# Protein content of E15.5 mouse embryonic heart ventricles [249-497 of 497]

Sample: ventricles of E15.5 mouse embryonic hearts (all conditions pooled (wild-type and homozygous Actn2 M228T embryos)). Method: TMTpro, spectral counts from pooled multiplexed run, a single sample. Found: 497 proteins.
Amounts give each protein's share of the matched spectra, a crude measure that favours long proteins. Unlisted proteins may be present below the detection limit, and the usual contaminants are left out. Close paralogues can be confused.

| Rank | Symbol | Amount (%) |
| --- | --- | --- |
| 249 | Dbi | 0.088 |
| 250 | Rps7 | 0.088 |
| 251 | Ybx1 | 0.088 |
| 252 | Ndufa4 | 0.088 |
| 253 | Arhgdia | 0.088 |
| 254 | Cox6a1 | 0.088 |
| 255 | Atp5mg | 0.088 |
| 256 | Set | 0.088 |
| 257 | Mtco2 | 0.088 |
| 258 | Dld | 0.088 |
| 259 | Rpl8 | 0.088 |
| 260 | Psma4 | 0.088 |
| 261 | Crip2 | 0.088 |
| 262 | Ndufa10 | 0.088 |
| 263 | Idh3b | 0.088 |
| 264 | Rpl30 | 0.088 |
| 265 | Rps25 | 0.088 |
| 266 | Rpl9 | 0.088 |
| 267 | Mb | 0.088 |
| 268 | Lamb1 | 0.088 |
| 269 | Ddx3x | 0.088 |
| 270 | Hnrnpf | 0.088 |
| 271 | Oat | 0.088 |
| 272 | Rhoa | 0.088 |
| 273 | Myl6 | 0.088 |
| 274 | Pfkp | 0.088 |
| 275 | Etfb | 0.088 |
| 276 | Rps9 | 0.088 |
| 277 | Ctnnb1 | 0.088 |
| 278 | Suclg1 | 0.088 |
| 279 | Prep | 0.088 |
| 280 | Rps5 | 0.073 |
| 281 | Atp5pf | 0.073 |
| 282 | Ube2n | 0.073 |
| 283 | Cox6b1 | 0.073 |
| 284 | Ywhah | 0.073 |
| 285 | Etfa | 0.073 |
| 286 | Tpt1 | 0.073 |
| 287 | Snd1 | 0.073 |
| 288 | Eci1 | 0.073 |
| 289 | Csrp1 | 0.073 |
| 290 | Rps10 | 0.073 |
| 291 | H2az1 | 0.073 |
| 292 | Arf4 | 0.073 |
| 293 | Eef1a2 | 0.073 |
| 294 | Rpl34 | 0.073 |
| 295 | Flna | 0.073 |
| 296 | Myl7 | 0.073 |
| 297 | Dlst | 0.073 |
| 298 | Slc25a11 | 0.073 |
| 299 | Uqcrq | 0.073 |
| 300 | Park7 | 0.073 |
| 301 | Ranbp1 | 0.073 |
| 302 | Psmd6 | 0.073 |
| 303 | Rpl18 | 0.073 |
| 304 | Prdx5 | 0.073 |
| 305 | Cox5b | 0.073 |
| 306 | Rps11 | 0.073 |
| 307 | Cand1 | 0.073 |
| 308 | Lrpprc | 0.073 |
| 309 | Nipsnap2 | 0.073 |
| 310 | Idh3g | 0.073 |
| 311 | Ppp2ca | 0.073 |
| 312 | Rpl31 | 0.073 |
| 313 | Rps8 | 0.073 |
| 314 | Unc45b | 0.073 |
| 315 | Ppp1cb | 0.073 |
| 316 | Arpc4 | 0.073 |
| 317 | Wdr1 | 0.073 |
| 318 | Eef1b | 0.073 |
| 319 | Psmb5 | 0.073 |
| 320 | Pfkl | 0.073 |
| 321 | Nexn | 0.073 |
| 322 | Rps15 | 0.073 |
| 323 | Ddx1 | 0.073 |
| 324 | Tardbp | 0.073 |
| 325 | Hnrnpd | 0.073 |
| 326 | Hmgb2 | 0.073 |
| 327 | Hnrnpa1 | 0.073 |
| 328 | Tubb2b | 0.073 |
| 329 | Sfpq | 0.073 |
| 330 | Ywhaq | 0.073 |
| 331 | Hnrnpc | 0.073 |
| 332 | Ddx39b | 0.073 |
| 333 | Plec | 0.073 |
| 334 | Ndufs3 | 0.073 |
| 335 | Rrbp1 | 0.073 |
| 336 | Septin2 | 0.059 |
| 337 | Ptbp1 | 0.059 |
| 338 | Acot1 | 0.059 |
| 339 | Aprt | 0.059 |
| 340 | Tln2 | 0.059 |
| 341 | Vdac3 | 0.059 |
| 342 | Tpm4 | 0.059 |
| 343 | Pa2g4 | 0.059 |
| 344 | Acadvl | 0.059 |
| 345 | Stmn1 | 0.059 |
| 346 | Cnbp | 0.059 |
| 347 | Hsd17b10 | 0.059 |
| 348 | Hist2h2aa1 | 0.059 |
| 349 | Cox7c | 0.059 |
| 350 | Capzb | 0.059 |
| 351 | S100a11 | 0.059 |
| 352 | Apobec2 | 0.059 |
| 353 | Psma6 | 0.059 |
| 354 | Pgd | 0.059 |
| 355 | Atp5f1d | 0.059 |
| 356 | Cox6c | 0.059 |
| 357 | Tmsb10 | 0.059 |
| 358 | Anp32e | 0.059 |
| 359 | Rps17 | 0.059 |
| 360 | Rps28 | 0.059 |
| 361 | Rps14 | 0.059 |
| 362 | Atp5f1e | 0.059 |
| 363 | Snu13 | 0.059 |
| 364 | Rpl18a | 0.059 |
| 365 | Ptges3 | 0.059 |
| 366 | Casq2 | 0.059 |
| 367 | Hspb7 | 0.059 |
| 368 | Dhx9 | 0.059 |
| 369 | Map4 | 0.059 |
| 370 | Eif3a | 0.059 |
| 371 | Rpl27a | 0.059 |
| 372 | Psmb1 | 0.059 |
| 373 | Rpl7a | 0.059 |
| 374 | Fus | 0.059 |
| 375 | Sod2 | 0.059 |
| 376 | Cyb5r3 | 0.059 |
| 377 | Hmgn2 | 0.059 |
| 378 | Pdia4 | 0.059 |
| 379 | Dnmt3a | 0.059 |
| 380 | Psma3 | 0.059 |
| 381 | Ahcy | 0.059 |
| 382 | Nap1l1 | 0.059 |
| 383 | Nutf2 | 0.059 |
| 384 | Rps13 | 0.059 |
| 385 | Paics | 0.059 |
| 386 | Fam162a | 0.059 |
| 387 | Ndufv2 | 0.059 |
| 388 | Arpc2 | 0.059 |
| 389 | Prps2 | 0.059 |
| 390 | Sdhb | 0.059 |
| 391 | Matr3 | 0.059 |
| 392 | Immt | 0.059 |
| 393 | Acads | 0.059 |
| 394 | Pdlim1 | 0.059 |
| 395 | Apoa1 | 0.059 |
| 396 | Rpl10l | 0.059 |
| 397 | Rpl19 | 0.059 |
| 398 | Rps12 | 0.059 |
| 399 | H1-4 | 0.044 |
| 400 | Lmna | 0.044 |
| 401 | Rpl21 | 0.044 |
| 402 | Mtnd4 | 0.044 |
| 403 | Rps16 | 0.044 |
| 404 | Tuba1a | 0.044 |
| 405 | Vps35 | 0.044 |
| 406 | Psma7 | 0.044 |
| 407 | Aifm1 | 0.044 |
| 408 | Psma1 | 0.044 |
| 409 | Psmb2 | 0.044 |
| 410 | Uchl1 | 0.044 |
| 411 | Galk1 | 0.044 |
| 412 | Prdx3 | 0.044 |
| 413 | Ndufa8 | 0.044 |
| 414 | Cdh2 | 0.044 |
| 415 | Btf3 | 0.044 |
| 416 | Gstp2 | 0.044 |
| 417 | Sf3b1 | 0.044 |
| 418 | Rbmx | 0.044 |
| 419 | Ak2 | 0.044 |
| 420 | Rpl38 | 0.044 |
| 421 | Prmt1 | 0.044 |
| 422 | Prkar1a | 0.044 |
| 423 | Psmd12 | 0.044 |
| 424 | Ptms | 0.044 |
| 425 | Ube2v1 | 0.044 |
| 426 | Rpl11 | 0.044 |
| 427 | Sdhd | 0.044 |
| 428 | Ndufab1 | 0.044 |
| 429 | Kars1 | 0.044 |
| 430 | Rpl36 | 0.044 |
| 431 | Aimp2 | 0.044 |
| 432 | Surf4 | 0.044 |
| 433 | Sdhc | 0.044 |
| 434 | Raly | 0.044 |
| 435 | Fxr1 | 0.044 |
| 436 | Atp5me | 0.044 |
| 437 | Sec23a | 0.044 |
| 438 | Rplp2 | 0.044 |
| 439 | Erh | 0.044 |
| 440 | Tra2b | 0.044 |
| 441 | Tspo | 0.044 |
| 442 | Gars1 | 0.044 |
| 443 | Rcn3 | 0.044 |
| 444 | Cap2 | 0.044 |
| 445 | Cbx3 | 0.044 |
| 446 | Gnb2 | 0.044 |
| 447 | Rpl23 | 0.044 |
| 448 | Rps6 | 0.044 |
| 449 | Rpl23a | 0.044 |
| 450 | Rab11a | 0.044 |
| 451 | Rpl27 | 0.044 |
| 452 | Rps20 | 0.044 |
| 453 | Adk | 0.044 |
| 454 | Capza2 | 0.044 |
| 455 | Rpl28 | 0.044 |
| 456 | Ctnna1 | 0.044 |
| 457 | Fasn | 0.044 |
| 458 | Ndufs4 | 0.044 |
| 459 | Pcna | 0.044 |
| 460 | Calm1 | 0.044 |
| 461 | Mtx2 | 0.044 |
| 462 | Prdx6 | 0.044 |
| 463 | Sucla2 | 0.044 |
| 464 | Clic1 | 0.044 |
| 465 | Psmc2 | 0.044 |
| 466 | Hnrnpa0 | 0.044 |
| 467 | Ddx17 | 0.044 |
| 468 | Nme1 | 0.044 |
| 469 | Actn4 | 0.044 |
| 470 | Pafah1b1 | 0.044 |
| 471 | Ube2l3 | 0.044 |
| 472 | Naca | 0.044 |
| 473 | Ctps1 | 0.044 |
| 474 | Atic | 0.044 |
| 475 | Ppid | 0.044 |
| 476 | St13 | 0.044 |
| 477 | Dars1 | 0.044 |
| 478 | Rpn1 | 0.044 |
| 479 | Fubp1 | 0.044 |
| 480 | Mcam | 0.044 |
| 481 | Ckap4 | 0.044 |
| 482 | Akr1b10 | 0.044 |
| 483 | Echs1 | 0.044 |
| 484 | Myl12a | 0.044 |
| 485 | Cand2 | 0.044 |
| 486 | Srsf1 | 0.044 |
| 487 | Xpo1 | 0.044 |
| 488 | Trim28 | 0.044 |
| 489 | Rbbp4 | 0.044 |
| 490 | Serpinb6 | 0.044 |
| 491 | Abracl | 0.044 |
| 492 | Ddb1 | 0.044 |
| 493 | Psmd1 | 0.044 |
| 494 | Fabp5 | 0.044 |
| 495 | Psmb4 | 0.044 |
| 496 | Rpl36a | 0.044 |
| 497 | Psma5 | 0.044 |